**Tc00.1047053508153.1080 (Uncharacterized protein), Trypanosoma cruzi [Q4E5Y7]**

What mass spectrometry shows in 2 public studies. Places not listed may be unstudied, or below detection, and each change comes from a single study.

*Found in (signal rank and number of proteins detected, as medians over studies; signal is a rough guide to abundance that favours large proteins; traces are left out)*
• cultured cells (Trypanosoma cruzi with Rattus norvegicus); no. 2100 of 3100 (1 study)
• cultured cells; no. 2200 of 3200 (1 study)
• epimastigotes; no. 4100 of 7500 (1 study)

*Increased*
• metacyclic trypomastigotes vs epimastigotes [Trypanosoma cruzi Sylvio X10 metacyclic trypomastigotes purified from culture vs Trypanosoma cruzi Sylvio X10 epimastigotes from axenic culture]: 1.4-fold (n=4)